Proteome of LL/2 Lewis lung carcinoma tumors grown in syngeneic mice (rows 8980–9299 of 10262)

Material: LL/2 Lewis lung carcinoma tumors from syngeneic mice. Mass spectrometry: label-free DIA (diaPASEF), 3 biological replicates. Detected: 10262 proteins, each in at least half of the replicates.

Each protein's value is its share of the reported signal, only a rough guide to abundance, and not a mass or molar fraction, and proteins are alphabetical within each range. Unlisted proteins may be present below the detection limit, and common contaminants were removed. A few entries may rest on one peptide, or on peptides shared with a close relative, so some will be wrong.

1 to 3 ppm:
gene name	accession
A4galt	Q67BJ4
Abcb4	P21440
Ackr3	P56485
Acvr2a	P27038
Adamts1	P97857
Adamts2	Q8C9W3
Adamts4	Q8BNJ2
Adck2	Q6NSR3
Adcy6	Q01341
Afap1l2	Q5DTU0
Ahi1	Q8K3E5
Akr1c18	Q8K023
Alpl	P09242
Anapc11	Q9CPX9
Angel1	Q8VCU0
Ankrd26	Q811D2
Ap1s3	Q7TN05
Arhgap24	Q8C4V1
Arid3a	Q62431
Arid5a	Q3U108
Arxes1/Arxes2	C0HK79
Asb1	Q9WV74
Asb11	Q9CQ31
Atg9b	Q6EBV9
Atp10a	O54827
Atp23	Q9CWQ3
Atp2b2	Q9R0K7
B3gnt8	Q8R3I9
Bcl6	P41183
Bdh1	Q80XN0
Brms1	Q99N20
Ca9	Q8VHB5
Cass4	Q08EC4
Cbx4	O55187
Ccn2	P29268
Ccnd2	P30280
Ccndbp1	Q3TVC7
Ccne2	Q9Z238
Ccnf	P51944
Ccnt2	Q7TQK0
Cd248	Q91V98
Cd300c2	Q7TSN2
Cd300lg	Q1ERP8
Cd8b	P10300
Cdc42ep2	Q8JZX9
Cdc42se2	Q8BGH7
Cenpl	Q3U3S3
Ch25h	Q9Z0F5
Chd5	A2A8L1
Chd9	Q8BYH8
Chi3l1	Q61362
Clca1	Q9D7Z6
Clec4e	Q9R0Q8
Clmn	Q8C5W0
Coa6	Q8BGD8
Cox18	Q8VC74
Cpeb4	Q7TN98
Crim1	Q9JLL0
Crispld2	Q8BZQ2
Cry2	Q9R194
Csf1	P07141
Cstpp1	Q8BHR8
Ctnnbip1	Q9JJN6
Cul9	Q80TT8
Cyp1b1	Q64429
Cytip	Q91VY6
Dapk1	Q80YE7
Dcaf11	Q91VU6
Dcun1d3	Q8K0V2
Depdc7	Q91WS7
Disp1	Q3TDN0
Dixdc1	Q80Y83
Dlc1	Q9R0Z9
Dnal1	Q05A62
Dpy19l3	Q71B07
Dusp7	Q91Z46
E4f1	Q8CCE9
Ednra	Q61614
Edrf1	Q6GQV7
Eif1ad	Q3THJ3
Eif1b	Q9CXU9
Eif5a2	Q8BGY2
Elf1	Q60775
Elfn2	Q68FM6
Eno2	P17183
Ensa	P60840
Evi2a	P20934
Evpl	Q9D952
Fam168a	Q8BGZ2
Fam193b	Q3U2K0
Fam20c	Q5MJS3
Fam83h	Q148V8
Fam89a	Q14BJ1
Fbxl19	Q6PB97
Fcho1	Q8K285
Fcrla	Q920A9
Fgfr4	Q03142
Flt4	P35917
Foxm1	O08696
Fsd1l	Q8BYN5
Fsip2	A2ARZ3
Fuom	Q8R2K1
Fut10	Q5F2L2
G2e3	Q5RJY2
Gdf3	Q07104
Gipc3	Q8R5M0
Gkap1	Q9JMB0
Glb1l	Q8VC60
Gnai1	B2RSH2
Gnaz	O70443
Gngt2	Q61017
Gpc6	Q9R087
Gpr171	Q8BG55
Grap	Q9CX99
Gtpbp6	Q3U6U5
Gucy1a1	Q9ERL9
Gzf1	Q4VBD9
H2-L	P01897
Hspa12a	Q8K0U4
Hycc2	Q8C729
Hykk	Q5U5V2
Ica1	P97411
Ids	Q08890
Ift20	Q61025
Ift46	Q9DB07
Ift52	Q62559
Ift57	Q8BXG3
Igf2bp1	O88477
Igfals	P70389
Ikzf3	O08900
Ikzf5	Q8BU00
Il12rb1	Q60837
Ipcef1	Q5DU31
Iqcj-Schip1/Schip1	A0A088MLT8
Jcad	Q5DTX6
Kel	Q9EQF2
Kiaa1328	Q6NZK5
Kiaa1671	Q8BRV5
Kif21b	Q9QXL1
Kif26b	Q7TNC6
Klhdc3	Q8VEM9
Klhl2	Q8JZP3
Kmo	Q91WN4
Lag3	Q61790
Laptm5	Q61168
Lcat	P16301
Lin52	Q8CD94
Lnx2	Q91XL2
Lpar2	Q9JL06
Lrp2	A2ARV4
Lrrc32	G3XA59
Ltbp2	O08999
Ltbr	P50284
Lto1	Q8CH62
Magi3	Q9EQJ9
Map1lc3a	Q91VR7
Map2k5	Q9WVS7
Map3k1	P53349
Mapda	Q80SY6
Mapt	P10637
Mecom	P14404
Megf6	Q80V70
Mettl23	A2AA28
Mettl4	Q3U034
Mex3c	Q05A36
Mga	A2AWL7
Mid1ip1	Q9CQ20
Mier3	Q3UHF3
Mlph	Q91V27
Mmp13	P33435
Mob3c	Q8BJG4
Mocos	Q14CH1
Moxd1	Q9CXI3
Mr1	Q8HWB0
Mrpl52	Q9D0Y8
Ms4a1	P19437
Msl3	Q9WVG9
Mst1	P26928
Mthfr	Q9WU20
Mug2	P28666
Mybl2	P48972
Mybpc2	Q5XKE0
Myl3	P09542
Narf	Q9CYQ7
Ndor1	A2AI05
Nectin4	Q8R007
Neu3	Q9JMH7
Nlrp4e	Q66X19
Nr2f1	Q60632
Nr4a3	Q9QZB6
Nrxn2	E9Q7X7
Nsd1	O88491
Ocln	Q61146
Odc1	P00860
Ogfod2	Q9CQ04
Ophn1	Q99J31
Osbpl6	Q8BXR9
P01643	P01643
P01819	P01819
P2rx6	O54803
Pcbp3	P57722
Pcgf1	Q8R023
Pdcd1	Q02242
Pdk2	Q9JK42
Pex7	P97865
Pgam2	O70250
Pgk2	P09041
Phf11a	Q8BVM9
Phf21a	Q6ZPK0
Phkg2	Q9DB30
Phospho1	Q8R2H9
Phtf2	Q8CB19
Phyhipl	Q8BGT8
Pigp	Q9JHG1
Pitpnm2	Q6ZPQ6
Pklr	P53657
Pknox1	O70477
Pla2g12a	Q9EPR2
Plekhn1	Q8C886
Poc1b	Q8BHD1
Pold4	Q9CWP8
Ppm1k	Q8BXN7
Prdm5	Q9CXE0
Prss23	Q9D6X6
Ptprf	A2A8L5
Q149G0	Q149G0
Q8K207	Q8K207
Ramac	Q9CQY2
Rbm20	Q3UQS8
Rbp7	Q9EPC5
Reep2	Q8VCD6
Relt	Q8BX43
Rfxap	Q8VCG9
Rhobtb3	Q9CTN4
Rlim	Q9WTV7
Rnf135	Q9CWS1
Rnf4	Q9QZS2
Robo2	Q7TPD3
Robo4	Q8C310
Rsad1	Q5SUV1
Rubcnl	Q3TD16
Rybp	Q8CCI5
Ryr2	E9Q401
Ryr3	A2AGL3
S100a14	Q9D2Q8
Scoc	Q78YZ6
Serpinb2	P12388
Sesn1	P58006
Sesn3	Q9CYP7
Sfi1	Q3UZY0
Sh3d19	Q91X43
Sh3tc2	Q80VA5
Shb	Q6PD21
Shroom4	Q1W617
Six1	Q62231
Slc26a6	Q8CIW6
Slc27a3	O88561
Slc2a13	Q3UHK1
Slc49a3	Q8CE47
Slc5a7	Q8BGY9
Slc66a1	Q8C4N4
Snapc3	Q9D2C9
Snn	P61807
Sntb1	Q99L88
Sp2	Q9D2H6
Spata13	Q5DU57
Sphk1	Q8CI15
Spint1	Q9R097
Spop	Q6ZWS8
Spring1	Q8BTG6
Spsb2	O88838
Srl	Q7TQ48
St6gal1	Q64685
Suv39h2	Q9EQQ0
Swsap1	Q8VCI7
Tcaf1	Q8BNE1
Tec	P24604
Ticam1	Q80UF7
Tmbim1	Q8BJZ3
Tmco3	Q8BH01
Tmem248	Q3TBN1
Tnfsf9	P41274
Tnrc18	Q80WC3
Tprn	A2AI08
Tpsb2	P21845
Traf5	P70191
Trem2	Q99NH8
Trim8	Q99PJ2
Trpc6	Q61143
Trpt1	Q8K3A2
Tspyl1	O88852
Tstd2	Q3U269
Txndc16	Q7TN22
Ube2w	Q8VDW4
Usp1	Q8BJQ2
Usp42	B2RQC2
Vegfa	Q00731
Vgll4	Q80V24
Wbp1l	Q8BGW2
Whamm	Q571B6
Wipf2	Q6PEV3
Xirp2	Q4U4S6
Xrcc2	Q9CX47
Xrcc3	Q9CXE6
Yaf2	Q99LW6
Zbtb43	Q9DAI4
Zc3h8	Q9JJ48
Zdhhc12	Q8VC90
Zdhhc18	Q5Y5T2
Zhx3	Q8C0Q2
Zik1	Q80YP6
Znf12	Q7TSI0
Znf335	A2A5K6
Znf513	Q6PD29
Znf524	Q9D0B1
Znf532	Q6NXK2
Znf574	Q8BY46
Znf583	Q3V080
Znf608	Q56A10
Zzz3	Q6KAQ7